== Flavobacterium johnsoniae dnaK – Chaperone protein DnaK ==

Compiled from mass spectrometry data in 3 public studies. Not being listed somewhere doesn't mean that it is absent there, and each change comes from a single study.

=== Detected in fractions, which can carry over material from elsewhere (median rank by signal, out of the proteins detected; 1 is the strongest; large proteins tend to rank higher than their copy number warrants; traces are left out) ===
cultured cells, soluble fraction  rank 9 of 2400 (1 study)
cultured cells, membranes  rank 28 of 1700 (2 studies, 20 to 37)
cultured cells, outer membrane  rank 220 of 1800 (1 study)